## Oryza sativa Phosphoglycerate kinase (Os05g0496200)

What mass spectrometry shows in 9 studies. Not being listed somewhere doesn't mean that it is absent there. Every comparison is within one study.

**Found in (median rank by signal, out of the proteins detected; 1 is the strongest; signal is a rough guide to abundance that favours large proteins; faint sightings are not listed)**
- seedling  no. 10 of 4200 (1 study)
- leaf  no. 17 of 6200 (5 studies, 8 to 40)
- leaf (Oryza sativa with Schizotetranychus oryzae)  no. 18 of 510 (1 study)
- shoot (Oryza sativa with Rhizoctonia solani)  no. 75 of 4300 (1 study)
- shoot  no. 79 of 4300 (1 study)
- seed  no. 480 of 6000 (1 study)

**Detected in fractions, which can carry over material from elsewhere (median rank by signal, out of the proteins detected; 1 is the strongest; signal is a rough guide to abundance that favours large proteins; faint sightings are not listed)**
- shoot, extracellular vesicles  no. 240 of 3900 (1 study)
- shoot, extracellular vesicles (Oryza sativa with Rhizoctonia solani)  no. 240 of 3300 (1 study)
- leaf, plasma membrane  no. 210 of 2000 (1 study)
- chloroplasts, membranes  no. 100 of 440 (1 study)

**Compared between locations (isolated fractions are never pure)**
- seed vs leaf, in Oryza sativa: 4.9× lower (n=3)